Whole-cell proteome of wild-type Pseudomonas fluorescens 2P24 at early stationary phase (1 to 312 of 937)

Pseudomonas fluorescens 2P24 is a plant growth-promoting rhizobacterium valued for biocontrol; it makes the antibiotic mupirocin under control of the PcoR/PcoI quorum-sensing system, which signals through N-acylhomoserine lactones. Wild-type cells were grown in King's B medium at 28 °C and harvested at early stationary phase. Whole-cell lysates were digested and measured by label-free mass spectrometry.

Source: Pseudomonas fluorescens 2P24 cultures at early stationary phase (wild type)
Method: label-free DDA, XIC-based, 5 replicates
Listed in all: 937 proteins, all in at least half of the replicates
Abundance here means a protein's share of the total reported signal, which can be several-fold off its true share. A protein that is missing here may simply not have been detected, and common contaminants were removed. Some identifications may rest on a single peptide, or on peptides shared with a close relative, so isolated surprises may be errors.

rank,id,name,share (%),seen in
1,2735119134,Genome1_05387 tuf2 translation elongation factor 1A (EF-1A/EF-Tu),3.3,5/5
2,2735115500,Genome1_01753 oprI Protein of unknown function (DUF3359),3.1,5/5
3,2735115589,Genome1_01842 OmpA-OmpF porin OOP family,2.5,5/5
4,2735114317,Genome1_00569 aceE1 pyruvate dehydrogenase E1 component,2.3,5/5
5,2735115365,Genome1_01618 flagellin,1.6,5/5
6,2735119116,Genome1_05369 translation elongation factor TU,1.6,5/5
7,2735119090,Genome1_05343 rpsD SSU ribosomal protein S4P,1.6,5/5
8,2735114306,Genome1_00558 putA L-proline dehydrogenase /delta-1-pyrroline-5-carboxylate dehydrogenase,1.6,5/5
9,2735119719,Genome1_05972 atpA F-type H+-transporting ATPase subunit alpha,1.4,5/5
10,2735118397,Genome1_04650 imipenem/basic amino acid-specific outer membrane pore,1.3,5/5
11,2735119101,Genome1_05354 rplE LSU ribosomal protein L5P,1.3,5/5
12,2735118312,Genome1_04565 groL chaperonin GroEL,1.2,5/5
13,2735118333,Genome1_04586 peroxiredoxin (alkyl hydroperoxide reductase subunit C),1.2,5/5
14,2735116365,Genome1_02618 glutamate dehydrogenase (NAD),1,5/5
15,2735118612,Genome1_04865 rpsI SSU ribosomal protein S9P,1,5/5
16,2735119717,Genome1_05970 atpD F-type H+-transporting ATPase subunit beta,0.98,5/5
17,2735119126,Genome1_05379 rpoB DNA-directed RNA polymerase subunit beta,0.9,5/5
18,2735119121,Genome1_05374 rpsG SSU ribosomal protein S7P,0.9,5/5
19,2735119117,Genome1_05370 translation elongation factor TU,0.89,5/5
20,2735119129,Genome1_05382 ribosomal protein L1,0.76,5/5
21,2735119125,Genome1_05378 DNA-directed RNA polymerase subunit beta',0.68,5/5
22,2735119097,Genome1_05350 rplR LSU ribosomal protein L18P,0.66,5/5
23,2735118029,Genome1_04282 sucA 2-oxoglutarate dehydrogenase E1 component,0.65,5/5
24,2735118379,Genome1_04632 pal peptidoglycan-associated lipoprotein,0.64,5/5
25,2735115815,Genome1_02068 tig trigger factor,0.64,5/5
26,2735119094,Genome1_05347 rplO LSU ribosomal protein L15P,0.61,5/5
27,2735119089,Genome1_05342 rpoA DNA-directed RNA polymerase subunit alpha,0.61,5/5
28,2735119118,Genome1_05371 translation elongation factor TU,0.6,5/5
29,2735119107,Genome1_05360 rpsC SSU ribosomal protein S3P,0.6,5/5
30,2735115118,Genome1_01371 icmP putative iron-regulated protein,0.58,5/5
31,2735114904,Genome1_01157 rpsB SSU ribosomal protein S2P,0.57,5/5
32,2735116297,Genome1_02550 acnB aconitase,0.56,5/5
33,2735115510,Genome1_01763 efp translation elongation factor P (EF-P),0.53,5/5
34,2735115974,Genome1_02227 cysI sulfite reductase (NADPH) hemoprotein beta-component,0.53,4/5
35,2735114316,Genome1_00568 pyruvate dehydrogenase E2 component (dihydrolipoamide acetyltransferase),0.52,5/5
36,2735114794,Genome1_01047 ndk nucleoside diphosphate kinase,0.52,5/5
37,2735117608,Genome1_03861 rplT LSU ribosomal protein L20P,0.5,5/5
38,2735115173,Genome1_01426 alcohol dehydrogenase,0.49,5/5
39,2735118026,Genome1_04279 sucC succinyl-CoA synthetase (ADP-forming) beta subunit,0.47,5/5
40,2735118871,Genome1_05124 glyA2 serine hydroxymethyltransferase,0.47,5/5
41,2735117613,Genome1_03866 cspA2 cold-shock DNA-binding protein family,0.47,5/5
42,2735119648,Genome1_05901 clpV type VI secretion system protein VasG,0.45,5/5
43,2735114393,Genome1_00645 rplI LSU ribosomal protein L9P,0.45,5/5
44,2735119091,Genome1_05344 rpsK SSU ribosomal protein S11P,0.43,5/5
45,2735119112,Genome1_05365 Ribosomal protein L4/L1 family protein,0.43,5/5
46,2735119031,Genome1_05284 hypothetical protein,0.42,4/5
47,2735114811,Genome1_01064 guaB inosine-5'-monophosphate dehydrogenase,0.42,5/5
48,2735115456,Genome1_01709 rpsA SSU ribosomal protein S1P,0.42,5/5
49,2735119106,Genome1_05359 rplP LSU ribosomal protein L16P,0.41,5/5
50,2735119098,Genome1_05351 rplF LSU ribosomal protein L6P,0.4,5/5
51,2735119130,Genome1_05383 rplK LSU ribosomal protein L11P,0.4,5/5
52,2735119124,Genome1_05377 hypothetical protein,0.39,5/5
53,2735118028,Genome1_04281 sucB 2-oxoglutarate dehydrogenase E2 component,0.39,5/5
54,2735119642,Genome1_05895 hcp type VI secretion system secreted protein Hcp,0.39,5/5
55,2735114159,Genome1_00411 Rhodanese-related sulfurtransferase,0.37,4/5
56,2735119128,Genome1_05381 rplJ LSU ribosomal protein L10P,0.37,5/5
57,2735114801,Genome1_01054 yfgL Beta-barrel assembly machine subunit BamB,0.37,5/5
58,2735118538,Genome1_04791 aapJ amino acid ABC transporter substrate-binding protein PAAT family,0.36,5/5
59,2735114540,Genome1_00792 OmpA family protein,0.36,4/5
60,2735114741,Genome1_00994 Peptidase family M48,0.36,5/5
61,2735114235,Genome1_00487 tme malate dehydrogenase (oxaloacetate-decarboxylating)(NADP+),0.35,5/5
62,2735118018,Genome1_04271 htpG molecular chaperone HtpG,0.35,5/5
63,2735114835,Genome1_01088 rplS LSU ribosomal protein L19P,0.35,5/5
64,2735119119,Genome1_05372 translation elongation factor EF-G,0.35,5/5
65,2735118345,Genome1_04598 glycerol kinase,0.35,5/5
66,2735118613,Genome1_04866 rplM LSU ribosomal protein L13P,0.34,5/5
67,2735118364,Genome1_04617 tapB cold-shock DNA-binding protein family,0.33,5/5
68,2735115060,Genome1_01313 argF ornithine carbamoyltransferase,0.32,5/5
69,2735116194,Genome1_02447 ilvE branched chain amino acid aminotransferase apoenzyme,0.32,5/5
70,2735119115,Genome1_05368 rpsJ SSU ribosomal protein S10P,0.29,5/5
71,2735115582,Genome1_01835 ppsA phosphoenolpyruvate synthase,0.29,5/5
72,2735119096,Genome1_05349 rpsE SSU ribosomal protein S5P,0.29,5/5
73,2735115567,Genome1_01820 amino acid adenylation domain-containing protein,0.29,5/5
74,2735113873,Genome1_00125 oadA pyruvate carboxylase subunit B,0.29,5/5
75,2735118031,Genome1_04284 sdhA succinate dehydrogenase subunit A,0.29,5/5
76,2735118252,Genome1_04505 argD acetylornithine aminotransferase apoenzyme /succinylornithine aminotransferase apoenzyme,0.29,5/5
77,2735117169,Genome1_03422 non-ribosomal peptide synthase domain TIGR01720/amino acid adenylation domain-containing protein,0.29,5/5
78,2735116310,Genome1_02563 fabI Enoyl-[acyl-carrier-protein] reductase,0.28,5/5
79,2735114245,Genome1_00497 gltB glutamate synthase (NADPH) large subunit,0.28,3/5
80,2735118392,Genome1_04645 starvation-inducible DNA-binding protein,0.28,5/5
81,2735119088,Genome1_05341 rplQ LSU ribosomal protein L17P,0.28,5/5
82,2735118731,Genome1_04984 rplY LSU ribosomal protein L25P,0.28,5/5
83,2735114624,Genome1_00877 dnaK molecular chaperone DnaK,0.28,5/5
84,2735118525,Genome1_04778 DNA-binding protein HU-beta,0.28,5/5
85,2735119059,Genome1_05312 outer membrane protein,0.26,5/5
86,2735118492,Genome1_04745 quinoprotein glucose dehydrogenase,0.26,4/5
87,2735114832,Genome1_01085 rpsP SSU ribosomal protein S16P,0.26,5/5
88,2735117944,Genome1_04197 RNAse E,0.26,5/5
89,2735119721,Genome1_05974 atpF ATP synthase F0 subcomplex B subunit,0.26,5/5
90,2735115923,Genome1_02176 acetyl-CoA acetyltransferase,0.25,5/5
91,2735119641,Genome1_05894 tssC type VI secretion system protein ImpC,0.25,5/5
92,2735114161,Genome1_00413 secB protein translocase subunit secB,0.25,5/5
93,2735118509,Genome1_04762 purL phosphoribosylformylglycinamidine synthase,0.25,5/5
94,2735118027,Genome1_04280 lpdG dihydrolipoamide dehydrogenase,0.25,5/5
95,2735115150,Genome1_01403 membrane fusion protein multidrug efflux system,0.24,5/5
96,2735118389,Genome1_04642 aspS aspartate--tRNA(Asn) ligase,0.24,5/5
97,2735119092,Genome1_05345 rpsM SSU ribosomal protein S13P,0.24,5/5
98,2735119111,Genome1_05364 rplW LSU ribosomal protein L23P,0.24,5/5
99,2735114519,Genome1_00771 Short-chain dehydrogenase,0.24,5/5
100,2735114188,Genome1_00440 hutU urocanate hydratase,0.24,5/5
101,2735117935,Genome1_04188 fabG 3-oxoacyl-[acyl-carrier-protein] reductase,0.23,5/5
102,2735117796,Genome1_04049 non-ribosomal peptide synthase domain TIGR01720/amino acid adenylation domain-containing protein,0.23,5/5
103,2735117539,Genome1_03792 isocitrate dehydrogenase,0.23,5/5
104,2735118700,Genome1_04953 uncharacterized lipoprotein,0.23,5/5
105,2735115061,Genome1_01314 arcA arginine deiminase,0.22,5/5
106,2735118426,Genome1_04679 pyruvate kinase,0.22,5/5
107,2735114169,Genome1_00421 glnA-1 L-glutamine synthetase,0.22,5/5
108,2735115354,Genome1_01607 phhB pterin-4-alpha-carbinolamine dehydratase,0.22,5/5
109,2735119195,Genome1_05448 rpsU SSU ribosomal protein S21P,0.21,5/5
110,2735118200,Genome1_04453 nrdA ribonucleoside-diphosphate reductase alpha chain,0.21,5/5
111,2735117790,Genome1_04043 amino acid adenylation domain-containing protein,0.21,5/5
112,2735118414,Genome1_04667 mvaT H-NS family protein MvaT,0.21,5/5
113,2735117742,Genome1_03995 aromatic-amino-acid transaminase,0.21,5/5
114,2735114905,Genome1_01158 tsf translation elongation factor Ts (EF-Ts),0.2,5/5
115,2735118361,Genome1_04614 gcvP1 glycine dehydrogenase (decarboxylating) alpha subunit /glycine dehydrogenase (decarboxylating) beta subunit,0.2,5/5
116,2735118800,Genome1_05053 pgi glucose-6-phosphate isomerase,0.2,5/5
117,2735115014,Genome1_01267 hisJ amino acid ABC transporter substrate-binding protein PAAT family,0.2,5/5
118,2735115071,Genome1_01324 glyceraldehyde-3-phosphate dehydrogenase (NAD+),0.2,5/5
119,2735114412,Genome1_00664 livJ2 amino acid/amide ABC transporter substrate-binding protein HAAT family,0.2,5/5
120,2735115699,Genome1_01952 gap-2 glyceraldehyde 3-phosphate dehydrogenase,0.2,5/5
121,2735119099,Genome1_05352 rpsH SSU ribosomal protein S8P,0.2,5/5
122,2735119255,Genome1_05508 glyA2 serine hydroxymethyltransferase,0.2,4/5
123,2735117170,Genome1_03423 amino acid adenylation domain-containing protein,0.19,5/5
124,2735119109,Genome1_05362 rpsS SSU ribosomal protein S19P,0.19,5/5
125,2735119716,Genome1_05969 atpC ATP synthase F1 subcomplex epsilon subunit,0.19,5/5
126,2735113900,Genome1_00152 aspA aspartate ammonia-lyase,0.19,5/5
127,2735119100,Genome1_05353 rpsN SSU ribosomal protein S14P,0.19,5/5
128,2735116196,Genome1_02449 branched-chain alpha-keto acid dehydrogenase E2 component,0.18,5/5
129,2735119486,Genome1_05739 outer membrane porin OprD family,0.18,5/5
130,2735117775,Genome1_04028 L-ornithine N5-oxygenase,0.18,5/5
131,2735114644,Genome1_00897 rpsO SSU ribosomal protein S15P,0.18,3/5
132,2735118611,Genome1_04864 petA ubiquinol-cytochrome c reductase iron-sulfur subunit,0.18,5/5
133,2735117537,Genome1_03790 icd isocitrate dehydrogenase (NADP),0.18,5/5
134,2735114700,Genome1_00953 mreB rod shape-determining protein MreB,0.18,5/5
135,2735119103,Genome1_05356 rplN LSU ribosomal protein L14P,0.18,5/5
136,2735119114,Genome1_05367 rplC LSU ribosomal protein L3P,0.18,5/5
137,2735115969,Genome1_02222 putative two-component system protein hydrogenase maturation factor HypX/HoxX,0.18,5/5
138,2735114056,Genome1_00308 serA D-3-phosphoglycerate dehydrogenase,0.18,5/5
139,2735114875,Genome1_01128 adk Adenylate kinase,0.18,5/5
140,2735118962,Genome1_05215 leuS leucyl-tRNA synthetase,0.17,5/5
141,2735119471,Genome1_05724 putrescine transport system substrate-binding protein,0.17,5/5
142,2735115005,Genome1_01258 capB cold-shock DNA-binding protein family,0.17,5/5
143,2735114924,Genome1_01177 eno enolase,0.17,5/5
144,2735119197,Genome1_05450 rpoD RNA polymerase sigma 70 subunit RpoD,0.17,5/5
145,2735115450,Genome1_01703 gyrA DNA gyrase subunit A,0.17,5/5
146,2735119314,Genome1_05567 pgk phosphoglycerate kinase,0.17,5/5
147,2735114027,Genome1_00279 Outer membrane protein TolC,0.17,5/5
148,2735117554,Genome1_03807 nuoG NADH dehydrogenase subunit G,0.17,5/5
149,2735115848,Genome1_02101 Acyl-CoA dehydrogenase C-terminal domain,0.16,5/5
150,2735117789,Genome1_04042 outer-membrane receptor for ferric coprogen and ferric-rhodotorulic acid,0.16,5/5
151,2735118012,Genome1_04265 fabA 3-hydroxydecanoyl-[acyl-carrier-protein] dehydratase,0.16,5/5
152,2735119611,Genome1_05864 endoribonuclease L-PSP,0.16,5/5
153,2735114629,Genome1_00882 greA transcription elongation factor GreA,0.16,5/5
154,2735117052,Genome1_03305 heat shock protein Hsp20,0.16,5/5
155,2735114628,Genome1_00881 carB carbamoyl-phosphate synthase large subunit,0.15,5/5
156,2735114222,Genome1_00474 poly(hydroxyalkanoate) granule-associated protein,0.15,5/5
157,2735115353,Genome1_01606 aromatic amino acid aminotransferase apoenzyme,0.15,5/5
158,2735114627,Genome1_00880 carA carbamoyl-phosphate synthase small subunit,0.15,4/5
159,2735115667,Genome1_01920 cytochrome c oxidase cbb3-type subunit III,0.14,4/5
160,2735117794,Genome1_04047 amino acid adenylation domain-containing protein,0.14,5/5
161,2735117376,Genome1_03629 Isoleucyl-tRNA synthetase,0.14,5/5
162,2735118348,Genome1_04601 homodimeric glycerol 3-phosphate dehydrogenase (quinone),0.14,5/5
163,2735117904,Genome1_04157 etfB-2 electron transfer flavoprotein beta subunit,0.14,5/5
164,2735115570,Genome1_01823 Pimeloyl-ACP methyl ester carboxylesterase,0.14,5/5
165,2735114481,Genome1_00733 accB biotin carboxyl carrier protein,0.14,5/5
166,2735119093,Genome1_05346 secY protein translocase subunit secY/sec61 alpha,0.14,5/5
167,2735117607,Genome1_03860 pheS phenylalanyl-tRNA synthetase alpha subunit,0.14,4/5
168,2735118868,Genome1_05121 ATP-binding cassette protein ChvD family,0.14,5/5
169,2735114116,Genome1_00368 outer membrane porin OprD family,0.14,5/5
170,2735115662,Genome1_01915 cytochrome c oxidase cbb3-type subunit 3,0.13,4/5
171,2735118313,Genome1_04566 groS chaperonin GroES,0.13,4/5
172,2735114645,Genome1_00898 pnp polyribonucleotide nucleotidyltransferase,0.13,5/5
173,2735118711,Genome1_04964 ferrochelatase,0.13,4/5
174,2735114623,Genome1_00876 grpE molecular chaperone GrpE,0.13,5/5
175,2735115718,Genome1_01971 tal transaldolase,0.13,5/5
176,2735118452,Genome1_04705 Response regulator c-di-GMP phosphodiesterase RpfG family contains REC and HD-GYP domains,0.13,4/5
177,2735118380,Genome1_04633 tolB TolB protein,0.13,5/5
178,2735118577,Genome1_04830 efflux transporter outer membrane factor (OMF) lipoprotein NodT family,0.13,5/5
179,2735117792,Genome1_04045 non-ribosomal peptide synthase domain TIGR01720/amino acid adenylation domain-containing protein,0.13,5/5
180,2735114480,Genome1_00732 accC-1 biotin carboxylase /acetyl-CoA carboxylase carboxyltransferase subunit alpha,0.13,5/5
181,2735114913,Genome1_01166 periplasmic chaperone for outer membrane proteins Skp,0.13,5/5
182,2735116198,Genome1_02451 bkdA1 branched-chain alpha-keto acid dehydrogenase E1 component,0.13,5/5
183,2735119102,Genome1_05355 rplX LSU ribosomal protein L24P,0.13,5/5
184,2735119120,Genome1_05373 translation elongation factor EF-G,0.13,5/5
185,2735119316,Genome1_05569 tktA transketolase,0.13,5/5
186,2735119627,Genome1_05880 YMGG-like Gly-zipper,0.12,5/5
187,2735114089,Genome1_00341 pckA phosphoenolpyruvate carboxykinase (ATP),0.12,5/5
188,2735114473,Genome1_00725 purH IMP cyclohydrolase /phosphoribosylaminoimidazolecarboxamide formyltransferase,0.12,5/5
189,2735114389,Genome1_00641 rpsF SSU ribosomal protein S6P,0.12,5/5
190,2735117784,Genome1_04037 Zn-dependent dipeptidase dipeptidase homolog,0.12,4/5
191,2735117164,Genome1_03417 Outer membrane receptor proteins mostly Fe transport,0.12,5/5
192,2735115817,Genome1_02070 clpX ATP-dependent Clp protease ATP-binding subunit ClpX,0.12,5/5
193,2735118248,Genome1_04501 astB succinylarginine dihydrolase,0.12,5/5
194,2735114897,Genome1_01150 dapD 2 3 4 5-tetrahydropyridine-2-carboxylate N-succinyltransferase,0.12,5/5
195,2735117731,Genome1_03984 ibpA molecular chaperone IbpA,0.12,5/5
196,2735119105,Genome1_05358 rpmC LSU ribosomal protein L29P,0.12,4/5
197,2735115266,Genome1_01519 Predicted arabinose efflux permease MFS family,0.12,5/5
198,2735118730,Genome1_04983 prs ribose-phosphate pyrophosphokinase,0.12,5/5
199,2735117525,Genome1_03778 serS seryl-tRNA synthetase,0.11,5/5
200,2735118929,Genome1_05182 UDP-N-acetyl-D-glucosamine dehydrogenase,0.11,5/5
201,2735119180,Genome1_05433 surA periplasmic chaperone for outer membrane proteins SurA,0.11,5/5
202,2735118928,Genome1_05181 UDP-N-acetyl-2-amino-2-deoxyglucuronate dehydrogenase,0.11,5/5
203,2735114380,Genome1_00632 hflK protease FtsH subunit HflK,0.11,5/5
204,2735114676,Genome1_00929 outer membrane porin OprD family,0.11,5/5
205,2735114008,Genome1_00260 outer membrane protein adhesin transport system,0.11,5/5
206,2735114177,Genome1_00429 fbp D-fructose 1 6-bisphosphatase,0.11,5/5
207,2735118025,Genome1_04278 sucD succinyl-CoA synthetase (ADP-forming) alpha subunit,0.11,5/5
208,2735119543,Genome1_05796 hypothetical protein,0.11,5/5
209,2735118963,Genome1_05216 LPS-assembly lipoprotein,0.11,5/5
210,2735115912,Genome1_02165 cytochrome c oxidase accessory protein FixG,0.1,5/5
211,2735115148,Genome1_01401 outer membrane protein multidrug efflux system,0.1,5/5
212,2735114208,Genome1_00460 methyl-accepting chemotaxis protein,0.1,5/5
213,2735115801,Genome1_02054 hypothetical protein,0.1,5/5
214,2735114198,Genome1_00450 hutH histidine ammonia-lyase,0.1,5/5
215,2735115451,Genome1_01704 serC phosphoserine aminotransferase apoenzyme,0.1,5/5
216,2735117907,Genome1_04160 uncharacterized zinc-type alcohol dehydrogenase-like protein,0.1,5/5
217,2735115454,Genome1_01707 aroA 3-phosphoshikimate 1-carboxyvinyltransferase /prephenate dehydrogenase,0.099,5/5
218,2735115072,Genome1_01325 edd 6-phosphogluconate dehydratase,0.098,5/5
219,2735118013,Genome1_04266 fabB 3-oxoacyl-[acyl-carrier-protein] synthase I,0.098,5/5
220,2735115568,Genome1_01821 non-ribosomal peptide synthase domain TIGR01720/amino acid adenylation domain-containing protein,0.097,5/5
221,2735116784,Genome1_03037 fadB1x short chain enoyl-CoA hydratase,0.096,5/5
222,2735117714,Genome1_03967 purF amidophosphoribosyltransferase,0.096,5/5
223,2735118278,Genome1_04531 Protein of unknown function (DUF2025),0.095,5/5
224,2735116492,Genome1_02745 Peptidase family M20/M25/M40,0.095,5/5
225,2735115847,Genome1_02100 liuB 3-methylcrotonyl-CoA carboxylase beta subunit,0.095,5/5
226,2735118656,Genome1_04909 homogentisate 1 2-dioxygenase,0.094,5/5
227,2735118250,Genome1_04503 astA arginine succinyltransferase,0.093,5/5
228,2735114907,Genome1_01160 ribosome recycling factor,0.093,4/5
229,2735117166,Genome1_03419 Acyl-CoA synthetase (AMP-forming)/AMP-acid ligase II,0.093,5/5
230,2735118917,Genome1_05170 asparagine synthase (glutamine-hydrolysing),0.092,5/5
231,2735118315,Genome1_04568 hypothetical protein,0.09,4/5
232,2735113758,Genome1_00010 glyS glycyl-tRNA synthetase beta chain,0.09,5/5
233,2735116197,Genome1_02450 bkdA2 branched-chain alpha-keto acid dehydrogenase E1 component,0.09,5/5
234,2735115828,Genome1_02081 DNA-binding regulatory protein YebC/PmpR family,0.089,5/5
235,2735118034,Genome1_04287 gltA citrate synthase,0.089,5/5
236,2735114205,Genome1_00457 glucans biosynthesis protein,0.089,5/5
237,2735115911,Genome1_02164 DNA-binding transcriptional regulator MocR family contains an aminotransferase domain,0.088,5/5
238,2735114453,Genome1_00705 iron complex outermembrane recepter protein,0.088,5/5
239,2735118242,Genome1_04495 lysC aspartate kinase,0.088,5/5
240,2735118618,Genome1_04871 trpS tryptophanyl-tRNA synthetase,0.086,5/5
241,2735114714,Genome1_00967 fumC1 fumarase class II,0.086,5/5
242,2735117543,Genome1_03796 purB Adenylosuccinate lyase,0.085,5/5
243,2735118522,Genome1_04775 valS valyl-tRNA synthetase,0.085,4/5
244,2735116223,Genome1_02476 hydrogen cyanide synthase HcnB,0.085,5/5
245,2735117724,Genome1_03977 asd aspartate semialdehyde dehydrogenase,0.084,4/5
246,2735114641,Genome1_00894 infB bacterial translation initiation factor 2 (bIF-2),0.084,5/5
247,2735119521,Genome1_05774 trxA thioredoxin,0.084,5/5
248,2735114978,Genome1_01231 recA RecA protein,0.083,5/5
249,2735114678,Genome1_00931 dppA3 dipeptide transport system substrate-binding protein,0.082,5/5
250,2735118823,Genome1_05076 clpB1 ATP-dependent Clp protease ATP-binding subunit ClpB,0.082,5/5
251,2735119564,Genome1_05817 hypothetical protein,0.082,5/5
252,2735118852,Genome1_05105 rplU LSU ribosomal protein L21P,0.081,4/5
253,2735118655,Genome1_04908 fumarylacetoacetate hydrolase,0.081,5/5
254,2735115453,Genome1_01706 hisC2 histidinol-phosphate aminotransferase,0.08,5/5
255,2735114390,Genome1_00642 rpsR SSU ribosomal protein S18P,0.08,5/5
256,2735114890,Genome1_01143 cold-shock DNA-binding protein family,0.08,5/5
257,2735115269,Genome1_01522 biotin-dependent carboxylase uncharacterized domain-containing protein,0.08,5/5
258,2735119131,Genome1_05384 nusG transcription antitermination protein nusG,0.08,5/5
259,2735114383,Genome1_00635 purA Adenylosuccinate synthetase,0.08,5/5
260,2735119713,Genome1_05966 glmS glutamine--fructose-6-phosphate transaminase,0.079,5/5
261,2735114635,Genome1_00888 phosphoglucosamine mutase,0.077,5/5
262,2735119520,Genome1_05773 rho transcription termination factor Rho,0.077,5/5
263,2735117791,Genome1_04044 Taurine catabolism dioxygenase TauD TfdA family,0.077,5/5
264,2735118249,Genome1_04502 astD succinylglutamic semialdehyde dehydrogenase,0.077,5/5
265,2735114069,Genome1_00321 L-cystine-binding protein /Diaminopimelate-binding protein,0.077,5/5
266,2735117713,Genome1_03966 metZ O-succinylhomoserine sulfhydrylase,0.076,5/5
267,2735114698,Genome1_00951 gatA aspartyl/glutamyl-tRNA(Asn/Gln) amidotransferase subunit A,0.076,5/5
268,2735114199,Genome1_00451 imidazolonepropionase,0.076,5/5
269,2735118774,Genome1_05027 ilvC ketol-acid reductoisomerase,0.076,5/5
270,2735118383,Genome1_04636 tolQ-2 Cell division and transport-associated protein TolQ,0.076,5/5
271,2735114381,Genome1_00633 hflC protease FtsH subunit HflC,0.076,5/5
272,2735115816,Genome1_02069 clpP ATP-dependent Clp protease proteolytic subunit ClpP,0.075,4/5
273,2735118363,Genome1_04616 aminomethyltransferase,0.075,5/5
274,2735115577,Genome1_01830 diaminobutyrate aminotransferase apoenzyme,0.075,5/5
275,2735118702,Genome1_04955 mqo malate dehydrogenase (quinone),0.075,5/5
276,2735116129,Genome1_02382 methyl-accepting chemotaxis protein,0.074,5/5
277,2735117606,Genome1_03859 pheT phenylalanyl-tRNA synthetase beta subunit,0.074,5/5
278,2735116787,Genome1_03040 NAD(P)-dependent dehydrogenase short-chain alcohol dehydrogenase family,0.073,5/5
279,2735114865,Genome1_01118 lysS lysyl-tRNA synthetase class II,0.073,5/5
280,2735114228,Genome1_00480 hslU ATP-dependent HslUV protease ATP-binding subunit HslU,0.072,5/5
281,2735118118,Genome1_04371 fklB FKBP-type peptidyl-prolyl cis-trans isomerase FklB,0.072,5/5
282,2735114209,Genome1_00461 methyl-accepting chemotaxis protein,0.07,5/5
283,2735118030,Genome1_04283 sdhB succinate dehydrogenase subunit B,0.07,5/5
284,2735119591,Genome1_05844 aldH gamma-glutamyl-gamma-aminobutyraldehyde dehydrogenase,0.07,5/5
285,2735116335,Genome1_02588 pepN aminopeptidase N,0.07,5/5
286,2735118349,Genome1_04602 gltI L-glutamate-binding protein /L-aspartate-binding protein,0.069,5/5
287,2735119371,Genome1_05624 dihydroorotase,0.069,5/5
288,2735118329,Genome1_04582 argG argininosuccinate synthase,0.069,5/5
289,2735118261,Genome1_04514 nrdB ribonucleoside-diphosphate reductase beta chain,0.068,5/5
290,2735118610,Genome1_04863 petB ubiquinol-cytochrome c reductase cytochrome b subunit,0.067,4/5
291,2735114542,Genome1_00794 methylmalonate-semialdehyde dehydrogenase [acylating],0.067,5/5
292,2735115703,Genome1_01956 sthA NAD(P) transhydrogenase,0.067,5/5
293,2735117579,Genome1_03832 methyl-accepting chemotaxis sensory transducer with Cache sensor,0.066,5/5
294,2735114172,Genome1_00424 GTP-binding protein TypA/BipA,0.066,5/5
295,2735117610,Genome1_03863 infC bacterial translation initiation factor 3 (bIF-3),0.065,5/5
296,2735115001,Genome1_01254 proS prolyl-tRNA synthetase,0.065,5/5
297,2735114988,Genome1_01241 fprA ferredoxin--NADP+ reductase,0.065,5/5
298,2735119311,Genome1_05564 fda fructose-bisphosphate aldolase,0.064,5/5
299,2735114158,Genome1_00410 gpmI phosphoglycerate mutase,0.064,4/5
300,2735116537,Genome1_02790 methyl-accepting chemotaxis protein,0.064,5/5
301,2735118775,Genome1_05028 ilvN acetolactate synthase small subunit,0.064,5/5
302,2735115487,Genome1_01740 Methyl-accepting chemotaxis protein,0.064,5/5
303,2735116485,Genome1_02738 methyl-accepting chemotaxis protein,0.064,5/5
304,2735117547,Genome1_03800 aceA isocitrate lyase,0.063,5/5
305,2735118680,Genome1_04933 trxB thioredoxin reductase (NADPH),0.063,5/5
306,2735114488,Genome1_00740 speA arginine decarboxylase,0.063,5/5
307,2735115672,Genome1_01925 methyl-accepting chemotaxis sensory transducer with Pas/Pac sensor,0.062,5/5
308,2735114313,Genome1_00565 peptide-methionine (S)-S-oxide reductase,0.062,5/5
309,2735115232,Genome1_01485 methyl-accepting chemotaxis protein,0.062,5/5
310,2735115845,Genome1_02098 3-methylcrotonoyl-CoA carboxylase alpha subunit,0.062,5/5
311,2735117548,Genome1_03801 methyl-accepting chemotaxis protein,0.062,5/5
312,2735117167,Genome1_03420 Taurine dioxygenase alpha-ketoglutarate-dependent,0.062,4/5

The most abundant proteins are translation machinery (several elongation factor Tu copies, ribosomal proteins, trigger factor, RNA polymerase subunits), major outer-membrane proteins (OprI, an OprF-family porin, Pal) and central metabolic enzymes such as pyruvate dehydrogenase, ATP synthase and TCA-cycle enzymes. Flagellin ranks among the top proteins, in keeping with a motile, flagellated bacterium.